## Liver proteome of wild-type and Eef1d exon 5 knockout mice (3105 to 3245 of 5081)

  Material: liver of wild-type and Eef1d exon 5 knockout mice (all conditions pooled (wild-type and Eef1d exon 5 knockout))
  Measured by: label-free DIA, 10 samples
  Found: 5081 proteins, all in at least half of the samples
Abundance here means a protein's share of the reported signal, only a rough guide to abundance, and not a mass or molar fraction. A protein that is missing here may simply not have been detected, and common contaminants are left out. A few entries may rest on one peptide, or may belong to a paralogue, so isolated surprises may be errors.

{"rank": 3105, "gene": "Stx8", "protein name": "Syntaxin-8", "share (ppm)": 16, "found in": "10/10"}
{"rank": 3106, "gene": "Pisd", "protein name": "Phosphatidylserine decarboxylase proenzyme, mitochondrial", "share (ppm)": 16, "found in": "10/10"}
{"rank": 3107, "gene": "Elp2", "protein name": "Elongator complex protein 2", "share (ppm)": 16, "found in": "10/10"}
{"rank": 3108, "gene": "Adck5", "protein name": "Uncharacterized aarF domain-containing protein kinase 5", "share (ppm)": 16, "found in": "10/10"}
{"rank": 3109, "gene": "Napg", "protein name": "Gamma-soluble NSF attachment protein", "share (ppm)": 16, "found in": "10/10"}
{"rank": 3110, "gene": "Trappc11", "protein name": "Trafficking protein particle complex subunit 11", "share (ppm)": 16, "found in": "10/10"}
{"rank": 3111, "gene": "Yy1", "protein name": "Transcriptional repressor protein YY1", "share (ppm)": 16, "found in": "10/10"}
{"rank": 3112, "gene": "Pck2", "protein name": "Phosphoenolpyruvate carboxykinase [GTP], mitochondrial", "share (ppm)": 16, "found in": "10/10"}
{"rank": 3113, "gene": "Lman2l", "protein name": "VIP36-like protein", "share (ppm)": 16, "found in": "10/10"}
{"rank": 3114, "gene": "Man2c1", "protein name": "Alpha-mannosidase 2C1", "share (ppm)": 16, "found in": "10/10"}
{"rank": 3115, "gene": "Ciao2a", "protein name": "Cytosolic iron-sulfur assembly component 2A", "share (ppm)": 16, "found in": "10/10"}
{"rank": 3116, "gene": "Slc4a1", "protein name": "Band 3 anion transport protein", "share (ppm)": 16, "found in": "10/10"}
{"rank": 3117, "gene": "Lbr", "protein name": "Delta(14)-sterol reductase LBR", "share (ppm)": 16, "found in": "10/10"}
{"rank": 3118, "gene": "Acsl3", "protein name": "Fatty acid CoA ligase Acsl3", "share (ppm)": 16, "found in": "10/10"}
{"rank": 3119, "gene": "Chmp2b", "protein name": "Charged multivesicular body protein 2b", "share (ppm)": 16, "found in": "10/10"}
{"rank": 3120, "gene": "Plekhf2", "protein name": "Pleckstrin homology domain-containing family F member 2", "share (ppm)": 16, "found in": "10/10"}
{"rank": 3121, "gene": "Tbc1d15", "protein name": "TBC1 domain family member 15", "share (ppm)": 16, "found in": "10/10"}
{"rank": 3122, "gene": "Sult2a2", "protein name": "Sulfotransferase 2A2", "share (ppm)": 16, "found in": "10/10"}
{"rank": 3123, "gene": "Abhd12", "protein name": "Lysophosphatidylserine lipase ABHD12", "share (ppm)": 16, "found in": "10/10"}
{"rank": 3124, "gene": "Polr2h", "protein name": "DNA-directed RNA polymerases I, II, and III subunit RPABC3", "share (ppm)": 16, "found in": "10/10"}
{"rank": 3125, "gene": "Sart3", "protein name": "Spliceosome associated factor 3, U4/U6 recycling protein", "share (ppm)": 16, "found in": "10/10"}
{"rank": 3126, "gene": "Sgpp1", "protein name": "Sphingosine-1-phosphate phosphatase 1", "share (ppm)": 16, "found in": "10/10"}
{"rank": 3127, "gene": "Ptrh2", "protein name": "Peptidyl-tRNA hydrolase 2, mitochondrial", "share (ppm)": 16, "found in": "10/10"}
{"rank": 3128, "gene": "Swap70", "protein name": "Switch-associated protein 70", "share (ppm)": 16, "found in": "10/10"}
{"rank": 3129, "gene": "Fnbp1", "protein name": "Formin-binding protein 1", "share (ppm)": 16, "found in": "10/10"}
{"rank": 3130, "gene": "Cebpa", "protein name": "CCAAT/enhancer-binding protein alpha", "share (ppm)": 16, "found in": "10/10"}
{"rank": 3131, "gene": "Gfpt1", "protein name": "Glutamine--fructose-6-phosphate aminotransferase [isomerizing] 1", "share (ppm)": 16, "found in": "10/10"}
{"rank": 3132, "gene": "Tubb1", "protein name": "Tubulin beta-1 chain", "share (ppm)": 16, "found in": "10/10"}
{"rank": 3133, "gene": "Stx12", "protein name": "Syntaxin-12", "share (ppm)": 16, "found in": "10/10"}
{"rank": 3134, "gene": "Rpl39", "protein name": "Large ribosomal subunit protein eL39", "share (ppm)": 16, "found in": "10/10"}
{"rank": 3135, "gene": "Ciao1", "protein name": "Probable cytosolic iron-sulfur protein assembly protein CIAO1", "share (ppm)": 16, "found in": "10/10"}
{"rank": 3136, "gene": "Mpv17l", "protein name": "Mpv17-like protein", "share (ppm)": 16, "found in": "10/10"}
{"rank": 3137, "gene": "Syap1", "protein name": "Synapse-associated protein 1", "share (ppm)": 16, "found in": "10/10"}
{"rank": 3138, "gene": "Gnb1", "protein name": "Guanine nucleotide-binding protein G(I)/G(S)/G(T) subunit beta-1", "share (ppm)": 16, "found in": "10/10"}
{"rank": 3139, "gene": "Uchl3", "protein name": "Ubiquitin carboxyl-terminal hydrolase isozyme L3", "share (ppm)": 16, "found in": "10/10"}
{"rank": 3140, "gene": "Nek7", "protein name": "Serine/threonine-protein kinase Nek7", "share (ppm)": 16, "found in": "10/10"}
{"rank": 3141, "gene": "Icam1", "protein name": "Intercellular adhesion molecule 1", "share (ppm)": 16, "found in": "10/10"}
{"rank": 3142, "gene": "Rtkn", "protein name": "Rhotekin", "share (ppm)": 16, "found in": "10/10"}
{"rank": 3143, "gene": "Exoc4", "protein name": "Exocyst complex component 4", "share (ppm)": 16, "found in": "10/10"}
{"rank": 3144, "gene": "Eif2b1", "protein name": "Translation initiation factor eIF2B subunit alpha", "share (ppm)": 16, "found in": "10/10"}
{"rank": 3145, "gene": "Aars2", "protein name": "Alanine--tRNA ligase, mitochondrial", "share (ppm)": 16, "found in": "10/10"}
{"rank": 3146, "gene": "Parl", "protein name": "Presenilin-associated rhomboid-like protein, mitochondrial", "share (ppm)": 16, "found in": "10/10"}
{"rank": 3147, "gene": "Hmga1", "protein name": "High mobility group protein HMG-I/HMG-Y", "share (ppm)": 16, "found in": "10/10"}
{"rank": 3148, "gene": "Tial1", "protein name": "Nucleolysin TIAR", "share (ppm)": 16, "found in": "10/10"}
{"rank": 3149, "gene": "Kif21a", "protein name": "Kinesin-like protein KIF21A", "share (ppm)": 16, "found in": "10/10"}
{"rank": 3150, "gene": "Ube2v1", "protein name": "Ubiquitin-conjugating enzyme E2 variant 1", "share (ppm)": 16, "found in": "10/10"}
{"rank": 3151, "gene": "Tmbim6", "protein name": "Bax inhibitor 1", "share (ppm)": 16, "found in": "10/10"}
{"rank": 3152, "gene": "Sqstm1", "protein name": "Sequestosome-1", "share (ppm)": 16, "found in": "10/10"}
{"rank": 3153, "gene": "Myo1d", "protein name": "Unconventional myosin-Id", "share (ppm)": 16, "found in": "10/10"}
{"rank": 3154, "gene": "Tomm34", "protein name": "Mitochondrial import receptor subunit TOM34", "share (ppm)": 16, "found in": "10/10"}
{"rank": 3155, "gene": "Ibtk", "protein name": "Inhibitor of Bruton tyrosine kinase", "share (ppm)": 16, "found in": "10/10"}
{"rank": 3156, "gene": "Stx18", "protein name": "Syntaxin-18", "share (ppm)": 16, "found in": "10/10"}
{"rank": 3157, "gene": "Pygm", "protein name": "Glycogen phosphorylase, muscle form", "share (ppm)": 16, "found in": "10/10"}
{"rank": 3158, "gene": "Qsox1", "protein name": "Sulfhydryl oxidase 1", "share (ppm)": 16, "found in": "10/10"}
{"rank": 3159, "gene": "Ahcyl1", "protein name": "S-adenosylhomocysteine hydrolase-like protein 1", "share (ppm)": 16, "found in": "10/10"}
{"rank": 3160, "gene": "Trmt10c", "protein name": "tRNA methyltransferase 10 homolog C", "share (ppm)": 16, "found in": "10/10"}
{"rank": 3161, "gene": "Anapc13", "protein name": "Anaphase-promoting complex subunit 13", "share (ppm)": 16, "found in": "10/10"}
{"rank": 3162, "gene": "Ubr2", "protein name": "E3 ubiquitin-protein ligase UBR2", "share (ppm)": 16, "found in": "10/10"}
{"rank": 3163, "gene": "Lims2", "protein name": "LIM and senescent cell antigen-like-containing domain protein 2", "share (ppm)": 16, "found in": "10/10"}
{"rank": 3164, "gene": "Mst1", "protein name": "Hepatocyte growth factor-like protein", "share (ppm)": 16, "found in": "10/10"}
{"rank": 3165, "gene": "Bloc1s1", "protein name": "Biogenesis of lysosome-related organelles complex 1 subunit 1", "share (ppm)": 16, "found in": "10/10"}
{"rank": 3166, "gene": "Pbdc1", "protein name": "Protein PBDC1", "share (ppm)": 16, "found in": "10/10"}
{"rank": 3167, "gene": "Dusp3", "protein name": "Dual specificity protein phosphatase 3", "share (ppm)": 16, "found in": "10/10"}
{"rank": 3168, "gene": "Rab3gap2", "protein name": "Rab3 GTPase-activating protein non-catalytic subunit", "share (ppm)": 16, "found in": "10/10"}
{"rank": 3169, "gene": "Hebp1", "protein name": "Heme-binding protein 1", "share (ppm)": 16, "found in": "10/10"}
{"rank": 3170, "gene": "Klc1", "protein name": "Kinesin light chain 1", "share (ppm)": 15, "found in": "10/10"}
{"rank": 3171, "gene": "Pitpnc1", "protein name": "Cytoplasmic phosphatidylinositol transfer protein 1", "share (ppm)": 15, "found in": "10/10"}
{"rank": 3172, "gene": "Selenos", "protein name": "Selenoprotein S", "share (ppm)": 15, "found in": "10/10"}
{"rank": 3173, "gene": "Kras", "protein name": "GTPase KRas", "share (ppm)": 15, "found in": "5/10"}
{"rank": 3174, "gene": "Ubac1", "protein name": "Ubiquitin-associated domain-containing protein 1", "share (ppm)": 15, "found in": "10/10"}
{"rank": 3175, "gene": "Cnp", "protein name": "2',3'-cyclic-nucleotide 3'-phosphodiesterase", "share (ppm)": 15, "found in": "10/10"}
{"rank": 3176, "gene": "Cpsf3", "protein name": "Cleavage and polyadenylation specificity factor subunit 3", "share (ppm)": 15, "found in": "10/10"}
{"rank": 3177, "gene": "Tcea3", "protein name": "Transcription elongation factor A protein 3", "share (ppm)": 15, "found in": "10/10"}
{"rank": 3178, "gene": "Meak7", "protein name": "MTOR-associated protein MEAK7", "share (ppm)": 15, "found in": "10/10"}
{"rank": 3179, "gene": "Fuom", "protein name": "Fucose mutarotase", "share (ppm)": 15, "found in": "10/10"}
{"rank": 3180, "gene": "Prorsd1", "protein name": "Prolyl-tRNA synthetase associated domain-containing protein 1", "share (ppm)": 15, "found in": "10/10"}
{"rank": 3181, "gene": "Smarca2", "protein name": "SWI/SNF-related matrix-associated actin-dependent regulator of chromatin subfamily A member 2", "share (ppm)": 15, "found in": "10/10"}
{"rank": 3182, "gene": "Usp7", "protein name": "Ubiquitin carboxyl-terminal hydrolase 7", "share (ppm)": 15, "found in": "10/10"}
{"rank": 3183, "gene": "Rab4b", "protein name": "Ras-related protein Rab-4B", "share (ppm)": 15, "found in": "10/10"}
{"rank": 3184, "gene": "Fars2", "protein name": "Phenylalanine--tRNA ligase, mitochondrial", "share (ppm)": 15, "found in": "10/10"}
{"rank": 3185, "gene": "Ppp1r12a", "protein name": "Protein phosphatase 1 regulatory subunit 12A", "share (ppm)": 15, "found in": "10/10"}
{"rank": 3186, "gene": "Naa20", "protein name": "N-alpha-acetyltransferase 20", "share (ppm)": 15, "found in": "10/10"}
{"rank": 3187, "gene": "Cox15", "protein name": "Heme A synthase COX15", "share (ppm)": 15, "found in": "10/10"}
{"rank": 3188, "gene": "Ikbkb", "protein name": "Inhibitor of nuclear factor kappa-B kinase subunit beta", "share (ppm)": 15, "found in": "10/10"}
{"rank": 3189, "gene": "Nsun5", "protein name": "28S rRNA (cytosine-C(5))-methyltransferase", "share (ppm)": 15, "found in": "6/10"}
{"rank": 3190, "gene": "Gnl1", "protein name": "Guanine nucleotide-binding protein-like 1", "share (ppm)": 15, "found in": "10/10"}
{"rank": 3191, "gene": "Dmd", "protein name": "Dystrophin", "share (ppm)": 15, "found in": "10/10"}
{"rank": 3192, "gene": "Washc5", "protein name": "WASH complex subunit 5", "share (ppm)": 15, "found in": "10/10"}
{"rank": 3193, "gene": "Arfgap3", "protein name": "ADP-ribosylation factor GTPase-activating protein 3", "share (ppm)": 15, "found in": "10/10"}
{"rank": 3194, "gene": "Polr2b", "protein name": "DNA-directed RNA polymerase II subunit RPB2", "share (ppm)": 15, "found in": "10/10"}
{"rank": 3195, "gene": "B4galnt1", "protein name": "Beta-1,4 N-acetylgalactosaminyltransferase 1", "share (ppm)": 15, "found in": "10/10"}
{"rank": 3196, "gene": "Arih2", "protein name": "E3 ubiquitin-protein ligase ARIH2", "share (ppm)": 15, "found in": "10/10"}
{"rank": 3197, "gene": "Trappc9", "protein name": "Trafficking protein particle complex subunit 9", "share (ppm)": 15, "found in": "10/10"}
{"rank": 3198, "gene": "Prune2", "protein name": "Protein prune homolog 2", "share (ppm)": 15, "found in": "10/10"}
{"rank": 3199, "gene": "Dnajb2", "protein name": "DnaJ homolog subfamily B member 2", "share (ppm)": 15, "found in": "10/10"}
{"rank": 3200, "gene": "Rogdi", "protein name": "Protein rogdi homolog", "share (ppm)": 15, "found in": "10/10"}
{"rank": 3201, "gene": "Vps28", "protein name": "Vacuolar protein sorting-associated protein 28 homolog", "share (ppm)": 15, "found in": "10/10"}
{"rank": 3202, "gene": "Ighg1", "protein name": "", "share (ppm)": 15, "found in": "10/10"}
{"rank": 3203, "gene": "Washc3", "protein name": "WASH complex subunit 3", "share (ppm)": 15, "found in": "10/10"}
{"rank": 3204, "gene": "Gpat3", "protein name": "Glycerol-3-phosphate acyltransferase 3", "share (ppm)": 15, "found in": "9/10"}
{"rank": 3205, "gene": "Chil3", "protein name": "Chitinase-like protein 3", "share (ppm)": 15, "found in": "10/10"}
{"rank": 3206, "gene": "Ankzf1", "protein name": "tRNA endonuclease ANKZF1", "share (ppm)": 15, "found in": "10/10"}
{"rank": 3207, "gene": "Igk-V19-17", "protein name": "", "share (ppm)": 15, "found in": "9/10"}
{"rank": 3208, "gene": "Wnk1", "protein name": "Serine/threonine-protein kinase WNK1", "share (ppm)": 15, "found in": "10/10"}
{"rank": 3209, "gene": "Mycbp", "protein name": "c-Myc-binding protein", "share (ppm)": 15, "found in": "10/10"}
{"rank": 3210, "gene": "Nck1", "protein name": "SH2/SH3 adapter protein Nck1", "share (ppm)": 15, "found in": "10/10"}
{"rank": 3211, "gene": "Rab39b", "protein name": "Ras-related protein Rab-39B", "share (ppm)": 15, "found in": "10/10"}
{"rank": 3212, "gene": "Paqr9", "protein name": "Membrane progesterone receptor epsilon", "share (ppm)": 15, "found in": "10/10"}
{"rank": 3213, "gene": "Cybb", "protein name": "NADPH oxidase 2", "share (ppm)": 15, "found in": "10/10"}
{"rank": 3214, "gene": "Ptprd", "protein name": "Receptor-type tyrosine-protein phosphatase delta", "share (ppm)": 15, "found in": "10/10"}
{"rank": 3215, "gene": "Son", "protein name": "Protein SON", "share (ppm)": 15, "found in": "10/10"}
{"rank": 3216, "gene": "Rtf1", "protein name": "RNA polymerase-associated protein RTF1 homolog", "share (ppm)": 15, "found in": "10/10"}
{"rank": 3217, "gene": "Smarce1", "protein name": "SWI/SNF-related matrix-associated actin-dependent regulator of chromatin subfamily E member 1", "share (ppm)": 15, "found in": "10/10"}
{"rank": 3218, "gene": "Rabgap1l", "protein name": "Rab GTPase-activating protein 1-like", "share (ppm)": 15, "found in": "10/10"}
{"rank": 3219, "gene": "Rabgap1", "protein name": "Rab GTPase-activating protein 1", "share (ppm)": 15, "found in": "10/10"}
{"rank": 3220, "gene": "Ppp2r2d", "protein name": "Serine/threonine-protein phosphatase 2A 55 kDa regulatory subunit B delta isoform", "share (ppm)": 15, "found in": "10/10"}
{"rank": 3221, "gene": "Usp8", "protein name": "Ubiquitin carboxyl-terminal hydrolase 8", "share (ppm)": 15, "found in": "10/10"}
{"rank": 3222, "gene": "Pkn1", "protein name": "Serine/threonine-protein kinase N1", "share (ppm)": 15, "found in": "10/10"}
{"rank": 3223, "gene": "Mief1", "protein name": "Mitochondrial dynamics protein MID51", "share (ppm)": 15, "found in": "10/10"}
{"rank": 3224, "gene": "Clptm1l", "protein name": "Lipid scramblase CLPTM1L", "share (ppm)": 15, "found in": "10/10"}
{"rank": 3225, "gene": "Mcam", "protein name": "Cell surface glycoprotein MUC18", "share (ppm)": 15, "found in": "10/10"}
{"rank": 3226, "gene": "Nup54", "protein name": "Nuclear pore complex protein Nup54", "share (ppm)": 15, "found in": "10/10"}
{"rank": 3227, "gene": "Nup85", "protein name": "Nuclear pore complex protein Nup85", "share (ppm)": 15, "found in": "10/10"}
{"rank": 3228, "gene": "Klkb1", "protein name": "Plasma kallikrein", "share (ppm)": 15, "found in": "10/10"}
{"rank": 3229, "gene": "Tom1l2", "protein name": "TOM1-like protein 2", "share (ppm)": 15, "found in": "10/10"}
{"rank": 3230, "gene": "Aspscr1", "protein name": "Tether containing UBX domain for GLUT4", "share (ppm)": 15, "found in": "10/10"}
{"rank": 3231, "gene": "Nt5e", "protein name": "5'-nucleotidase", "share (ppm)": 15, "found in": "10/10"}
{"rank": 3232, "gene": "Afg1l", "protein name": "AFG1-like ATPase", "share (ppm)": 15, "found in": "10/10"}
{"rank": 3233, "gene": "Acot11", "protein name": "Acyl-coenzyme A thioesterase 11", "share (ppm)": 15, "found in": "10/10"}
{"rank": 3234, "gene": "Ube2z", "protein name": "Ubiquitin-conjugating enzyme E2 Z", "share (ppm)": 15, "found in": "10/10"}
{"rank": 3235, "gene": "Shc1", "protein name": "SHC-transforming protein 1", "share (ppm)": 15, "found in": "10/10"}
{"rank": 3236, "gene": "Capg", "protein name": "Macrophage-capping protein", "share (ppm)": 15, "found in": "10/10"}
{"rank": 3237, "gene": "Iqsec1", "protein name": "IQ motif and SEC7 domain-containing protein 1", "share (ppm)": 15, "found in": "10/10"}
{"rank": 3238, "gene": "Trim46", "protein name": "Tripartite motif-containing protein 46", "share (ppm)": 15, "found in": "10/10"}
{"rank": 3239, "gene": "Ifi30", "protein name": "Gamma-interferon-inducible lysosomal thiol reductase", "share (ppm)": 15, "found in": "10/10"}
{"rank": 3240, "gene": "Wdr82", "protein name": "WD repeat-containing protein 82", "share (ppm)": 15, "found in": "10/10"}
{"rank": 3241, "gene": "Itpr1", "protein name": "Inositol 1,4,5-trisphosphate-gated calcium channel ITPR1", "share (ppm)": 15, "found in": "10/10"}
{"rank": 3242, "gene": "Lamc1", "protein name": "Laminin subunit gamma-1", "share (ppm)": 15, "found in": "10/10"}
{"rank": 3243, "gene": "Exog", "protein name": "Nuclease EXOG, mitochondrial", "share (ppm)": 15, "found in": "10/10"}
{"rank": 3244, "gene": "Gatm", "protein name": "Glycine amidinotransferase, mitochondrial", "share (ppm)": 15, "found in": "10/10"}
{"rank": 3245, "gene": "Smarcc2", "protein name": "SWI/SNF complex subunit SMARCC2", "share (ppm)": 15, "found in": "10/10"}